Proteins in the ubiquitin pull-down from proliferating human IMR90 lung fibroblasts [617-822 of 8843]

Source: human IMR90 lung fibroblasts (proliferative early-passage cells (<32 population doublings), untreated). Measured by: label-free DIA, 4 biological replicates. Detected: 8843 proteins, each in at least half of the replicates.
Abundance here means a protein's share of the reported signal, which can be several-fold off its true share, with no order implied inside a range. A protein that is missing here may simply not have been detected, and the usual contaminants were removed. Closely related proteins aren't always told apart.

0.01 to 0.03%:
ACADVL (Very long-chain specific acyl-CoA dehydrogenase, mitochondrial); ACAT1 (Acetyl-CoA acetyltransferase, mitochondrial); ACOT7 (Cytosolic acyl coenzyme A thioester hydrolase); ACP1 (Low molecular weight phosphotyrosine protein phosphatase); ACP2 (Lysosomal acid phosphatase); ACTN2 (F-actin cross-linking protein); ADH5 (Alcohol dehydrogenase class-3); AP2A1 (AP-2 complex subunit alpha-1).
AP2B1 (AP-2 complex subunit beta); APMAP (Adipocyte plasma membrane-associated protein); ARHGAP1 (Rho GTPase-activating protein 1); ARHGAP12 (Rho GTPase-activating protein 12); ARPC1B (Actin-related protein 2/3 complex subunit 1B); ATIC (Bifunctional purine biosynthesis protein ATIC); ATL3 (Atlastin-3); ATP1A1 (Sodium/potassium-transporting ATPase subunit alpha-1).
ATP1B3 (Sodium/potassium-transporting ATPase subunit beta-3); ATP2A2 (Sarcoplasmic/endoplasmic reticulum calcium ATPase 2); ATP2B4 (Plasma membrane calcium-transporting ATPase 4); ATP5MF-PTCD1 (Pentatricopeptide repeat-containing protein 1, mitochondrial); ATP6V1B2 (V-type proton ATPase subunit B, brain isoform); B2M (Beta-2-microglobulin); BCAP31 (B-cell receptor-associated protein 31); BRIX1 (Ribosome biogenesis protein BRX1 homolog).
BSG (Basigin); BZW1 (eIF5-mimic protein 2); C4A (Complement C4-A); CAMK2D (Calcium/calmodulin-dependent protein kinase type II subunit delta); CAPN1 (Calpain-1 catalytic subunit); CAPZA2 (F-actin-capping protein subunit alpha-2); CAVIN3 (Caveolae-associated protein 3); CBR1 (Carbonyl reductase [NADPH] 1).
CBR3 (Carbonyl reductase [NADPH] 3); CCDC93 (Coiled-coil domain-containing protein 93); CDC42EP1 (Cdc42 effector protein 1); CHD4 (Chromodomain-helicase-DNA-binding protein 4); CHMP6 (Charged multivesicular body protein 6); CLDN11 (Claudin-11); CMPK1 (UMP-CMP kinase); COL1A2 (Collagen alpha-2(I) chain).
COL6A2 (Collagen alpha-2(VI) chain); COMT (Catechol O-methyltransferase); COX5A (Cytochrome c oxidase subunit 5A, mitochondrial); COX5B (Cytochrome c oxidase subunit 5B, mitochondrial); CPNE3 (Copine-3); CSE1L (Exportin-2); CSPG4 (Chondroitin sulfate proteoglycan 4); CSTB (Cystatin-B).
CYCS (Cytochrome c); DHX15 (ATP-dependent RNA helicase DHX15); DNAAF1 (Dynein axonemal assembly factor 1); DNAJA1 (DnaJ homolog subfamily A member 1); DNAJC13 (DnaJ homolog subfamily C member 13); DNAJC9 (DnaJ homolog subfamily C member 9); EDEM3 (ER degradation-enhancing alpha-mannosidase-like protein 3); EFHD2 (EF-hand domain-containing protein D2).
EIF2S1 (Eukaryotic translation initiation factor 2 subunit 1); EIF2S3 (Eukaryotic translation initiation factor 2 subunit 3); EIF3C (Eukaryotic translation initiation factor 3 subunit C); EIF3L (Eukaryotic translation initiation factor 3 subunit L); EIF6 (Eukaryotic translation initiation factor 6); ELOB (Elongin-B); ERH (Enhancer of rudimentary homolog); ETF1 (Eukaryotic peptide chain release factor subunit 1).
FH (Fumarate hydratase, mitochondrial); FHL2 (Four and a half LIM domains protein 2); FKBP4 (Peptidyl-prolyl cis-trans isomerase FKBP4); FTH1 (Ferritin heavy chain); FUBP1 (Far upstream element-binding protein 1); FYN (Tyrosine-protein kinase Fyn); G3BP2 (Ras GTPase-activating protein-binding protein 2); GART (Trifunctional purine biosynthetic protein adenosine-3).
GDI1 (Rab GDP dissociation inhibitor alpha); GNAI2 (Guanine nucleotide-binding protein G(i) subunit alpha-2); H2BC12L (Histone H2B type F-S); HDLBP (Vigilin); HINT1 (Adenosine 5'-monophosphoramidase HINT1); HMGA1 (High mobility group protein HMG-I/HMG-Y); HNRNPDL (Heterogeneous nuclear ribonucleoprotein D-like); HYOU1 (Hypoxia up-regulated protein 1).
IDH1 (Isocitrate dehydrogenase [NADP] cytoplasmic); IKBIP (Inhibitor of nuclear factor kappa-B kinase-interacting protein); ILK (Scaffold protein ILK); IMPDH2 (Inosine-5'-monophosphate dehydrogenase 2); INTS13 (Integrator complex subunit 13); KHSRP (Far upstream element-binding protein 2); KPNA3 (Importin subunit alpha-4); KRT18 (Keratin, type I cytoskeletal 18).
LIMA1 (LIM domain and actin-binding protein 1); LIMS1 (LIM and senescent cell antigen-like-containing domain protein 1); LRRFIP1 (Leucine-rich repeat flightless-interacting protein 1); LTA4H (Leukotriene A-4 hydrolase); MACROH2A1 (Core histone macro-H2A.1); MATR3 (Matrin-3); MCM6 (DNA replication licensing factor MCM6); ME1 (NADP-dependent malic enzyme).
MOGS (Mannosyl-oligosaccharide glucosidase); MT-ATP6 (ATP synthase F(0) complex subunit a); MTAP (S-methyl-5'-thioadenosine phosphorylase); MTHFD1 (C-1-tetrahydrofolate synthase, cytoplasmic); MTPN (Myotrophin); MYO18A (Unconventional myosin-XVIIIa); MYO1C (Unconventional myosin-Ic); MYO9B (Unconventional myosin-IXb).
NAA15 (N-alpha-acetyltransferase 15, NatA auxiliary subunit); NARS1 (Asparagine--tRNA ligase, cytoplasmic); NCOR1 (Nuclear receptor corepressor 1); NIBAN2 (Protein Niban 2); NPEPPS (Puromycin-sensitive aminopeptidase); NPTN (Neuroplastin); NUDC (Nuclear migration protein nudC); NUP93 (Nuclear pore complex protein Nup93).
P3H2 (Prolyl 3-hydroxylase 2); PAFAH1B3 (Platelet-activating factor acetylhydrolase IB subunit alpha1); PDE5A (cGMP-specific 3',5'-cyclic phosphodiesterase); PDLIM5 (PDZ and LIM domain protein 5); PGK2 (Phosphoglycerate kinase 2); PHGDH (D-3-phosphoglycerate dehydrogenase); PICALM (Phosphatidylinositol-binding clathrin assembly protein); PLD3 (5'-3' exonuclease PLD3).
PMPCA (Mitochondrial-processing peptidase subunit alpha); POGLUT2 (Protein O-glucosyltransferase 2); PPIH (Peptidyl-prolyl cis-trans isomerase H); PPP5C (Serine/threonine-protein phosphatase 5); PRAF2 (PRA1 family protein 2); PRKAR1A (cAMP-dependent protein kinase type I-alpha regulatory subunit); PRKD2 (Serine/threonine-protein kinase D2); PRKDC (DNA-dependent protein kinase catalytic subunit).
PRMT1 (Protein arginine N-methyltransferase 1); PRPF19 (Pre-mRNA-processing factor 19); PRPS2 (Ribose-phosphate pyrophosphokinase 2); PSMA5 (Proteasome subunit alpha type-5); PSMB1 (Proteasome subunit beta type-1); PSMB4 (Proteasome subunit beta type-4); PSMB5 (Proteasome subunit beta type-5); PSMB7 (Proteasome subunit beta type-7).
PSMC5 (26S proteasome regulatory subunit 8); PSMD1 (26S proteasome non-ATPase regulatory subunit 1); PSMD14 (26S proteasome non-ATPase regulatory subunit 14); PSMD8 (26S proteasome non-ATPase regulatory subunit 8); PXK (PX domain-containing protein kinase-like protein); RAB10 (Ras-related protein Rab-10); RAB14 (Ras-related protein Rab-14); RABGEF1 (Rab5 GDP/GTP exchange factor).
RALY (RNA-binding protein Raly); RANGAP1 (Ran GTPase-activating protein 1); RBM39 (RNA-binding protein 39); RECQL (ATP-dependent DNA helicase Q1); REXO2 (Oligoribonuclease, mitochondrial); RRAS (Ras-related protein R-Ras); RRP7A (Ribosomal RNA-processing protein 7 homolog A); SAP18 (Histone deacetylase complex subunit SAP18).
SCCPDH (Saccharopine dehydrogenase-like oxidoreductase); SEC61B (Protein transport protein Sec61 subunit beta); SERPINB1 (Leukocyte elastase inhibitor); SERPINB6 (Serpin B6); SF3B1 (Splicing factor 3B subunit 1); SF3B2 (Splicing factor 3B subunit 2); SLC20A1 (Sodium-dependent phosphate transporter 1); SLC38A2 (Sodium-coupled neutral amino acid symporter 2).
SLC3A2 (Amino acid transporter heavy chain SLC3A2); SLIRP (SRA stem-loop-interacting RNA-binding protein, mitochondrial); SMS (Spermine synthase); SNRNP200 (U5 small nuclear ribonucleoprotein 200 kDa helicase); SNRNP70 (U1 small nuclear ribonucleoprotein 70 kDa); SNRPA (U1 small nuclear ribonucleoprotein A); SNX3 (Sorting nexin-3); SPTLC1 (Serine palmitoyltransferase 1).
SRP14 (Signal recognition particle 14 kDa protein); SSB (Lupus La protein); SSBP1 (Single-stranded DNA-binding protein, mitochondrial); STAT1 (Signal transducer and activator of transcription 1-alpha/beta); STRAP (Serine-threonine kinase receptor-associated protein); STT3A (Dolichyl-diphosphooligosaccharide--protein glycosyltransferase subunit STT3A); STX7 (Syntaxin-7); SUMF2 (Inactive C-alpha-formylglycine-generating enzyme 2).
SUMO2 (Small ubiquitin-related modifier 2); TARS1 (Threonine--tRNA ligase 1, cytoplasmic); TFG (Protein TFG); TICAM2 (TIR domain-containing adapter molecule 2); TIPRL (TIP41-like protein); TMED2 (Transmembrane emp24 domain-containing protein 2); TMEM109 (Voltage-gated monoatomic cation channel TMEM109); TNPO1 (Transportin-1).
TPD52L2 (Tumor protein D54); TRIM23 (E3 ubiquitin-protein ligase TRIM23); TRIM28 (Transcription intermediary factor 1-beta); TRIM3 (Tripartite motif-containing protein 3); TUFM (Elongation factor Tu, mitochondrial); TXNDC17 (Thioredoxin domain-containing protein 17); U2AF2 (Splicing factor U2AF 65 kDa subunit); UAP1 (UDP-N-acetylhexosamine pyrophosphorylase).
UBE2D3 (Ubiquitin-conjugating enzyme E2 D3); UGGT2 (UDP-glucose:glycoprotein glucosyltransferase 2); USP10 (Ubiquitin carboxyl-terminal hydrolase 10); USP14 (Ubiquitin carboxyl-terminal hydrolase 14); USP5 (Ubiquitin carboxyl-terminal hydrolase 5); VARS1 (Valine--tRNA ligase); VDAC3 (Non-selective voltage-gated ion channel VDAC3); VPS29 (Vacuolar protein sorting-associated protein 29).
VTA1 (Vacuolar protein sorting-associated protein VTA1 homolog); WDR11 (WD repeat-containing protein 11); XPO1 (Exportin-1); YBX3 (Y-box-binding protein 3); ZC3H7B (Zinc finger CCCH domain-containing protein 7B); ZFYVE21 (Zinc finger FYVE domain-containing protein 21).